Title: PLEOSDRAFT_1112885 – Acetyl-CoA synthetase-like protein in Pleurotus ostreatus [A0A067NJD4]

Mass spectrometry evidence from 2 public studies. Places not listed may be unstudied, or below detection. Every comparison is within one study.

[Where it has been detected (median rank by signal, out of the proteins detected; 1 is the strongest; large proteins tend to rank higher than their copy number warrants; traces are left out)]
* cultured cells	no. 2300 of 3900 (1 study)

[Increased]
* xylose only vs glucose only as carbon source [Pleurotus ostreatus mycelium grown in submerged culture]: 1.7× (n=2)
* 30% glucose/70% xylose vs glucose only as carbon source [Pleurotus ostreatus mycelium grown in submerged culture]: 2.3× (n=2)